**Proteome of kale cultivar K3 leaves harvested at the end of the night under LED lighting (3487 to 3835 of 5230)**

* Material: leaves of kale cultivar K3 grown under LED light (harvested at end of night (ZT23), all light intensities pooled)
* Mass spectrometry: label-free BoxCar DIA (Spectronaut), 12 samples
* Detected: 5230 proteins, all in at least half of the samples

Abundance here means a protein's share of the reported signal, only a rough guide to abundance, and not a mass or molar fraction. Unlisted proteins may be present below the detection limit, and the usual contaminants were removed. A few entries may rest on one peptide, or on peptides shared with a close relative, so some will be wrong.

id,description,amount (ppm)
A0A0D3DSM8,RAB6-interacting golgin,14
A0A0D3AMJ7,AAA domain-containing protein,14
A0A0D3BR44,Aldo_ket_red domain-containing protein,14
A0A0D3EAQ6,Cytochrome b5 heme-binding domain-containing protein,14
A0A0D3DBR3,Glucose-1-phosphate adenylyltransferase,14
A0A0D3BEN2,Transket_pyr domain-containing protein,14
A0A0D3CWX7,Uncharacterized protein,14
A0A0D3C0X0,Non-specific serine/threonine protein kinase,14
A0A0D3AMX0,Cleavage and polyadenylation specificity factor 160 kDa subunit,14
A0A0D3A3Q5,Carbohydrate kinase PfkB domain-containing protein,14
A0A0D3CHB5,Uncharacterized protein,14
A0A0D3BGJ9,"Protein DCL, chloroplastic",14
A0A0D3A602,MHD domain-containing protein,14
A0A0D3B3J7,START domain-containing protein,14
A0A0D3D9X4,tRNA (guanine(9)-N(1))-methyltransferase,14
A0A0D3C241,Mitochondrial fission 1 protein,14
A0A0D3BFN2,PHB domain-containing protein,14
A0A0D3DS85,Clustered mitochondria protein homolog,14
A0A0D3DGI3,N-acetyltransferase domain-containing protein,14
A0A0D3DA97,65-kDa microtubule-associated protein 6,14
A0A0D3CDU1,RRM domain-containing protein,14
A0A0D3C5G3,Mini-chromosome maintenance complex-binding protein,14
A0A0D3BIY7,Methyltransferase type 11 domain-containing protein,14
A0A0D3DKQ1,Patatin,14
A0A0D3BDY9,Purple acid phosphatase,14
A0A0D3DAM2,Uncharacterized protein,14
A0A0D3E8C2,3-oxoacyl-[acyl-carrier-protein] reductase,14
A0A0D3DYC1,C2 domain-containing protein,14
A0A0D3CSQ4,"Protein COFACTOR ASSEMBLY OF COMPLEX C SUBUNIT B CCB3, chloroplastic",14
A0A0D3DSG9,Fe2OG dioxygenase domain-containing protein,14
A0A0D3CCE9,alcohol dehydrogenase,14
A0A0D3ASZ2,UBX domain-containing protein,14
A0A0D3D1B9,SKIP_SNW domain-containing protein,14
A0A0D3DF71,Tripeptidyl-peptidase II,14
A0A0D3E4A4,WD_REPEATS_REGION domain-containing protein,14
A0A0D3CHI6,Glycosyltransferase,14
A0A0D3CFT9,NADH dehydrogenase [ubiquinone] iron-sulfur protein 3,14
A0A0D3BW68,RF_PROK_I domain-containing protein,14
A0A0D3APA2,EF-hand domain-containing protein,14
A0A0D3DRH8,Ribosomal_S17_N domain-containing protein,14
A0A0D3A402,GBF-interacting protein 1 N-terminal domain-containing protein,14
A0A0D3EA58,ZnF_CDGSH domain-containing protein,14
A0A0D3CXF8,"ABC transporter B family member 26, chloroplastic",14
A0A0D3AJS0,Bulb-type lectin domain-containing protein,14
A0A0D3EDK8,indole-3-acetaldehyde oxidase,14
A0A0D3DWT0,Myosin motor domain-containing protein,14
A0A0D3CKY5,C3H1-type domain-containing protein,14
A0A0D3AKV0,ADF-H domain-containing protein,14
A0A0D3EAE7,S10_plectin domain-containing protein,14
A0A0D3DUD8,Uncharacterized protein,14
A0A0D3CK57,Uncharacterized protein,14
A0A0D3ASC9,RRM domain-containing protein,14
A0A0D3E496,Late embryogenesis abundant protein LEA-2 subgroup domain-containing protein,13
A0A0D3DXW1,Seryl-tRNA synthetase,13
A0A0D3D1Z3,WD_REPEATS_REGION domain-containing protein,13
A0A0D3DAT9,Peptidase A1 domain-containing protein,13
A0A0D3ASD0,CS domain-containing protein,13
A0A0D3DI50,Uncharacterized protein,13
A0A0D3BTD3,Helicase ATP-binding domain-containing protein,13
A0A0D3DWA3,Uncharacterized protein,13
A0A0D3CYB9,Protein kinase domain-containing protein,13
A0A0D3DBF4,Uncharacterized protein,13
A0A0D3CL77,WD_REPEATS_REGION domain-containing protein,13
A0A0D3DLE3,Uncharacterized protein,13
A0A0D3A1Y0,Complex I-B22,13
A0A0D3C1C4,EngB-type G domain-containing protein,13
A0A0D3CS07,DUF2062 domain-containing protein,13
A0A0D3AED5,Protein RRP5 homolog,13
A0A0D3AUI4,CULLIN_2 domain-containing protein,13
A0A0D3CXU7,alpha-D-xyloside xylohydrolase,13
A0A0D3AA54,Uncharacterized protein,13
A0A0D3C685,Sinigrinase,13
A0A0D3A122,J domain-containing protein,13
A0A0D3DXT3,Beta-fructofuranosidase,13
A0A0D3CMS1,Mediator of RNA polymerase II transcription subunit 14,13
A0A0D3AC28,Peptidase M16 C-terminal domain-containing protein,13
A0A0D3E4S7,Flavin-containing monooxygenase,13
A0A0D3DQ51,WD_REPEATS_REGION domain-containing protein,13
A0A0D3CFA8,ULP_PROTEASE domain-containing protein,13
A0A0D3DTT9,"Cystathionine beta-lyase, chloroplastic",13
A0A0D3DGX5,HP domain-containing protein,13
A0A0D2ZS05,Uncharacterized protein,13
A0A0D3DPI7,Insecticidal crystal toxin domain-containing protein,13
A0A0D3AFY0,Replication protein A C-terminal domain-containing protein,13
A0A0D3CT20,PWWP domain-containing protein,13
A0A0D3CQS2,IENR2 domain-containing protein,13
A0A0D3D511,Protein kinase domain-containing protein,13
A0A0D3DDB7,Uncharacterized protein,13
A0A0D3BB61,Transmembrane 9 superfamily member,13
A0A0D3A114,DUF4057 domain-containing protein,13
A0A0D3C270,AAA domain-containing protein,13
A0A0D3B123,Translocon-associated protein subunit beta,13
A0A0D3C7T6,Ubiquitin-like modifier-activating enzyme 5,13
A0A0D3D5I3,Splicing factor subunit,13
A0A0D3AFU0,Sinigrinase,13
A0A0D3AQ77,SurE domain-containing protein,13
A0A0D3APS2,Bet_v_1 domain-containing protein,13
A0A0D3AU61,GST C-terminal domain-containing protein,13
A0A0D3DKE8,Cytochrome P450 83B1,13
A0A0D3EHX1,"Pullulanase 1, chloroplastic",13
A0A0D3DPS2,MBD domain-containing protein,13
A0A0D3BMH1,Sucrose-phosphate phosphatase,13
A0A0D3CDJ3,RNA helicase,13
A0A0D3AI76,"Lipoyl synthase, chloroplastic",13
A0A0D3E7L1,Bet_v_1 domain-containing protein,13
A0A0D2ZR84,3-oxoacyl-[acyl-carrier-protein] reductase,13
A0A0D3BBX5,TPR_REGION domain-containing protein,13
A0A0D3DZI1,Leucine carboxyl methyltransferase 1 homolog,13
A0A0D3B9J3,Uncharacterized protein,13
A0A0D3ARK9,Histone acetyltransferase,13
A0A0D2ZQX2,EF-hand domain-containing protein,13
A0A0D3B2D1,Histone H2B,13
A0A0D3CAX4,all-trans-nonaprenyl-diphosphate synthase [geranylgeranyl-diphosphatespecific],13
A0A0D3AG33,Non-specific serine/threonine protein kinase,13
A0A0D3CJ45,C2 domain-containing protein,13
A0A0D3A1P5,DNA-directed RNA polymerase subunit,13
A0A0D3AW88,Vesicle tethering protein Uso1/P115-like head domain-containing protein,13
A0A0D3E2D9,Protein CROWDED NUCLEI 4,13
A0A0D3C1F7,Polyadenylate-binding protein,13
A0A0D3B5B5,Uncharacterized protein,13
A0A0D3CDW4,Alba domain-containing protein,13
A0A0D3BMF2,Serine/threonine-protein phosphatase,13
A0A0D3AEA6,DUF667 domain-containing protein,13
A0A0D3DP77,Longin domain-containing protein,13
A0A0D3ECC7,AAA domain-containing protein,13
A0A0D3AQN2,NmrA domain-containing protein,13
A0A0D3CP46,Non-specific serine/threonine protein kinase,13
A0A0D3B7Y9,Cupin_3 domain-containing protein,13
A0A0D3A177,Formamidase,13
A0A0D2ZQM9,Uncharacterized protein,13
A0A0D3DYV5,IU_nuc_hydro domain-containing protein,13
A0A0D3CD18,Isopentenyl phosphate kinase,13
A0A0D3BAP9,Plant intracellular Ras-group-related LRR protein 9,13
A0A0D3BTW7,MOSC domain-containing protein,13
A0A0D3A2V8,Protein KAKU4,13
A0A0D3B6M6,"Outer envelope pore protein 37, chloroplastic",13
A0A0D3AC37,Aspartate carbamoyltransferase,13
A0A0D3B6N5,Ribosomal_L2_C domain-containing protein,13
A0A0D3CH47,Proteasome subunit beta,13
A0A0D3E5E3,RRM domain-containing protein,13
A0A0D3CHI2,BPL/LPL catalytic domain-containing protein,13
A0A0D3B4C3,Peptidase S26 domain-containing protein,13
A0A0D3E2V2,Methylmalonate-semialdehyde dehydrogenase (CoA acylating),13
A0A0D3EBU9,Zinc protease PQQL-like,13
A0A0D3E0V5,Cytochrome b5 heme-binding domain-containing protein,13
A0A0D3AUQ0,Protein TPLATE,13
A0A0D3BR10,CR-type domain-containing protein,13
A0A0D3BZ65,Glycerophosphocholine acyltransferase 1,13
A0A0D3EEY5,WEB family protein,13
A0A0D3DVJ0,Protein-serine/threonine phosphatase,13
A0A0D3DN53,DUF3700 domain-containing protein,13
A0A0D3DRK2,Pectinesterase,12
A0A0D3BJ85,HMA domain-containing protein,12
A0A0D3CVC5,SD-repeat containing protein B domain-containing protein,12
A0A0D3DQE4,"Gamma carbonic anhydrase 1, mitochondrial",12
A0A0D3DIL4,GST N-terminal domain-containing protein,12
A0A0D3A7T8,Amino_oxidase domain-containing protein,12
A0A0D3B232,40S ribosomal protein S8,12
A0A0D3A704,Importin N-terminal domain-containing protein,12
A0A0D3C776,CS domain-containing protein,12
A0A0D3AE14,RRM domain-containing protein,12
A0A0D3C8U9,Uncharacterized protein,12
A0A0D3C8H8,WH1 domain-containing protein,12
A0A0D3AB23,Protein kinase domain-containing protein,12
A0A0D3DPD6,UDP-glucose 4-epimerase,12
A0A0D3BS02,CR-type domain-containing protein,12
A0A0D3CAV0,50S ribosomal protein L20,12
A0A0D3CBJ8,PPR_long domain-containing protein,12
A0A0D3D6E8,Uncharacterized protein,12
A0A0D3B8J5,UBX domain-containing protein,12
A0A0D3DAZ8,Cytochrome P450,12
A0A0D3CHQ3,Putative_PNPOx domain-containing protein,12
A0A0D3B2Z5,"Bifunctional dethiobiotin synthetase/7,8-diamino-pelargonic acid aminotransferase, mitochondrial",12
A0A0D3AQE3,Uncharacterized protein,12
A0A0D3ECS3,dTMP kinase,12
A0A0D3BY79,Protein kinase domain-containing protein,12
A0A0D3B341,Histone acetyltransferase type B catalytic subunit,12
A0A0D3DIM0,G domain-containing protein,12
A0A0D3ABW4,O-fucosyltransferase family protein,12
A0A0D3DJP5,Ras-related protein Rab7,12
A0A0D3DCD1,CMP/dCMP-type deaminase domain-containing protein,12
A0A0D3BUT7,S-adenosyl-L-methionine-dependent methyltransferase,12
A0A0D3EE20,Epimerase domain-containing protein,12
A0A0D3DSK1,Uncharacterized protein,12
A0A0D3DW24,Aminotran_1_2 domain-containing protein,12
A0A0D3AIG0,Peptidase_M3 domain-containing protein,12
A0A0D3B7N4,Uncharacterized protein,12
A0A0D3A7G2,HABP4_PAI-RBP1 domain-containing protein,12
A0A0D3BZN2,PALP domain-containing protein,12
A0A0D3AZA2,GYF_2 domain-containing protein,12
A0A0D3D8W3,O-methyltransferase domain-containing protein,12
A0A0D3D382,Uncharacterized protein,12
A0A0D3CEY4,Uncharacterized protein,12
A0A0D3B7B5,Uncharacterized protein,12
A0A0D3CMA8,Rab proteins geranylgeranyltransferase component,12
A0A0D3C140,C2 domain-containing protein,12
A0A0D3EDB7,Protein TIC 100,12
A0A0D3B796,V-type proton ATPase subunit a,12
A0A0D3EBQ6,Glucosidase 2 subunit beta,12
A0A0D3BY63,Uncharacterized protein,12
A0A0D3A4Z6,Pentacotripeptide-repeat region of PRORP domain-containing protein,12
A0A0D3DJH0,3-oxoacyl-[acyl-carrier-protein] reductase,12
A0A0D3AJP6,DUF6821 domain-containing protein,12
A0A0D3BPQ2,Methylenetetrahydrofolate reductase,12
A0A0D3CY72,Transcription elongation factor spt6,12
A0A0D3AR52,Uncharacterized protein,12
A0A0D3DSY4,Ubiquitinyl hydrolase 1,12
A0A0D3AN44,NERD domain-containing protein,12
A0A0D3C7P5,Fe2OG dioxygenase domain-containing protein,12
A0A0D3EDY5,AB hydrolase-1 domain-containing protein,12
A0A0D3A656,Acyl carrier protein,12
A0A0D3B3V0,Uncharacterized protein,12
A0A0D3C5A8,Clathrin light chain,12
A0A0D3CH90,Imidazoleglycerol-phosphate dehydratase,12
A0A0D3DFR4,PMR5N domain-containing protein,12
A0A0D3A966,CBS domain-containing protein,12
A0A0D3A1R7,Disease resistance R13L4/SHOC-2-like LRR domain-containing protein,12
A0A0D3BAI9,Malectin-like domain-containing protein,12
A0A0D3D3S5,3-ketoacyl-CoA synthase,12
A0A0D2ZXR0,UDP-glycosyltransferases domain-containing protein,12
A0A0D3EB66,ATP-dependent RNA helicase,12
A0A0D3CNR6,Beta-galactosidase,12
A0A0D3CLE6,Non-specific serine/threonine protein kinase,12
A0A0D3BRD7,"1,3-beta-glucan synthase",12
A0A0D3B9F1,14_3_3 domain-containing protein,12
A0A0D3CM82,Acyl-CoA dehydrogenase IBR3,12
A0A0D3BCA7,Uncharacterized protein,12
A0A0D3CC56,Calcium-binding EF hand family protein,12
A0A0D3CLM8,RNA helicase,12
A0A0D3B4P5,Haloacid dehalogenase-like hydrolase domain-containing protein At2g33255,12
A0A0D3AZP6,Acyl-CoA-binding domain-containing protein,12
A0A0D3DM78,Oligopeptide transporter 3,12
A0A0D3B1J7,VHS domain-containing protein,12
A0A0D3E318,Pollen Ole e 1 allergen and extensin family protein,12
A0A0D3D0E3,Thaumatin-like protein,12
A0A0D3CEP2,Calcyclin-binding protein,12
A0A0D3CNC6,Methyltransf_11 domain-containing protein,12
A0A0D3ACJ0,RNA helicase,12
A0A0D3D3A1,Vacuolar protein sorting-associated protein 35,12
A0A0D3E695,Electron transfer flavoprotein subunit beta,12
A0A0D2ZU33,FAD-binding PCMH-type domain-containing protein,12
A0A0D3B0H8,Kinesin motor domain-containing protein,12
A0A0D3D0P8,DUF1118 domain-containing protein,12
A0A0D3E0E3,eRF1_1 domain-containing protein,11
A0A0D3DQQ5,Eukaryotic translation initiation factor 5B,11
A0A0D3AYS8,3-hydroxyisobutyryl-CoA hydrolase,11
A0A0D3ABW6,CREG-like beta-barrel domain-containing protein,11
A0A0D2ZPR6,NAD(P)-bd_dom domain-containing protein,11
A0A0D3B6K8,Mitogen-activated protein kinase,11
A0A0D3BW66,OTU domain-containing protein,11
A0A0D3DNS2,Glycinamide ribonucleotide synthetase,11
A0A0D3B4R2,3Beta_HSD domain-containing protein,11
A0A0D3CA22,ATP-diphosphatase,11
A0A0D3AD81,Kinesin-like protein,11
A0A0D3CJJ5,Glycosyltransferase,11
A0A0D3E0A4,TPR_REGION domain-containing protein,11
A0A0D3CJF8,Phytochrome,11
A0A0D3CLI2,CAP-Gly domain-containing protein,11
A0A0D3DSL0,Carbonic anhydrase,11
A0A0D3DBQ7,Nitrile-specifier protein 5,11
A0A0D3CXC8,"DNA repair RAD52-like protein 1, mitochondrial",11
A0A0D3AQI7,AB hydrolase-1 domain-containing protein,11
A0A0D3B533,TPX2 domain-containing protein,11
A0A0D3DMM8,"Starch synthase, chloroplastic/amyloplastic",11
A0A0D3BFT2,Ribosomal_S10 domain-containing protein,11
A0A0D2ZRL1,Potassium transporter,11
A0A0D3AQ87,Uncharacterized protein,11
A0A0D3E4T7,Uncharacterized protein,11
A0A0D3AVH1,Epimerase domain-containing protein,11
A0A0D3DC76,Prefoldin subunit 3,11
A0A0D3CNM0,Rieske domain-containing protein,11
A0A0D3B8M5,F-box domain-containing protein,11
A0A0D3A6M8,SufE domain-containing protein,11
A0A0D3DND6,3-hydroxyacyl-CoA dehydrogenase,11
A0A0D3BZW2,AMPK1_CBM domain-containing protein,11
A0A0D3DNL2,THUMP domain-containing protein,11
A0A0D3BIQ1,Uncharacterized protein,11
A0A0D3BG54,60S ribosomal protein L13,11
A0A0D3DHI1,Dynamin-type G domain-containing protein,11
A0A0D3DY58,Phospholipid-transporting ATPase,11
A0A0D3D5F7,Uncharacterized protein,11
A0A0D3BZT0,BED-type domain-containing protein,11
A0A0D3BY61,Protein kinase domain-containing protein,11
A0A0D3B589,Phosphopyruvate hydratase,11
A0A0D3DW09,GRAM domain-containing protein,11
A0A0D3BLK9,AA_TRNA_LIGASE_II domain-containing protein,11
A0A0D3B908,Component of oligomeric Golgi complex 4,11
A0A0D3B929,Glycosyltransferase,11
A0A0D3ALD1,Fatty acid hydroxylase domain-containing protein,11
A0A0D3BA36,CP-type G domain-containing protein,11
A0A0D3AJF7,Importin N-terminal domain-containing protein,11
A0A0D3EB23,Uncharacterized protein,11
A0A0D3C7J5,Pre-mRNA-processing factor 19,11
A0A0D3C3F0,KH type-2 domain-containing protein,11
A0A0D3D586,FAD_binding_3 domain-containing protein,11
A0A0D3BTK6,RRM domain-containing protein,11
A0A0D3EHU0,Non-specific serine/threonine protein kinase,11
A0A0D3EH21,PX domain-containing protein,11
A0A0D3B7W7,RNA helicase,11
A0A0D3A7Z3,Serine/threonine protein phosphatase 2A regulatory subunit,11
A0A0D3C664,4-hydroxy-tetrahydrodipicolinate reductase,11
A0A0D3C243,MHD1 domain-containing protein,11
A0A0D3DT78,Rab-GAP TBC domain-containing protein,11
A0A0D3BGL8,LOV domain-containing protein,11
A0A0D3CTT1,Uncharacterized protein,11
COQ3,"Ubiquinone biosynthesis O-methyltransferase, mitochondrial",11
A0A0D3D0T5,CRAL-TRIO domain-containing protein,11
A0A0D3A5E9,Thaumatin-like protein,11
A0A0D3B8G1,Thioredoxin domain-containing protein,11
A0A0D3BFZ7,EF-hand domain-containing protein,11
A0A0D3BWM2,MSP domain-containing protein,11
A0A0D3CBR7,tRNA pseudouridine(55) synthase,11
A0A0D3D0A7,Nucleoporin protein Ndc1-Nup,11
A0A0D3B6S4,Uncharacterized protein,11
A0A0D3AF09,Thioredoxin domain-containing protein,11
A0A0D3BIQ2,Uncharacterized protein,11
A0A0D3DIG4,ER lumen protein retaining receptor,11
A0A0D3B6A3,HP domain-containing protein,11
A0A0D3A270,Dynamin-type G domain-containing protein,11
A0A0D3C9N0,SNARE-interacting protein KEULE,11
A0A0D3E7E7,C2 domain-containing protein,11
A0A0D3BTG9,RING-type domain-containing protein,11
A0A0D3DG64,K Homology domain-containing protein,11
A0A0D3DMD9,PH domain-containing protein,11
A0A0D3CJF9,TPR_REGION domain-containing protein,11
A0A0D3D8W8,Eukaryotic translation initiation factor 3 subunit D,11
A0A0D3B3A0,MPN domain-containing protein,11
A0A0D3DTX9,HP domain-containing protein,11
A0A0D3DRY8,Protein kinase domain-containing protein,11
A0A0D3EDA3,Histone H2B,11
A0A0D3CN39,Glutathione transferase,11
A0A0D3CKL4,YTH domain-containing protein,11
A0A0D3B998,RNase H domain-containing protein,11
A0A0D3BUB9,Protein argonaute 5,11
A0A0D3DNZ7,PPDK_N domain-containing protein,11
A0A0D3DBN6,Uncharacterized protein,11
A0A0D3B751,Sinigrinase,11
A0A0D3AC11,Chorein_N domain-containing protein,11
A0A0D3E1Z9,PABS domain-containing protein,11
A0A0D3D7C9,Cytochrome c oxidase subunit 6b-1,11
A0A0D3E2S4,SAC domain-containing protein,11
A0A0D3A9R2,3-oxoacyl-[acyl-carrier-protein] reductase,11
A0A0D3BCP3,Hydrophob_seed domain-containing protein,11
A0A0D3BBH2,Brix domain-containing protein,10
A0A0D3DJU9,C2 domain-containing protein,10
A0A0D2ZUL8,KOW domain-containing protein,10
A0A0D3CZA9,Glutamine amidotransferase type-1 domain-containing protein,10
A0A0D3A3S3,RPN1 N-terminal domain-containing protein,10
A0A0D3C8J0,VDE domain-containing protein,10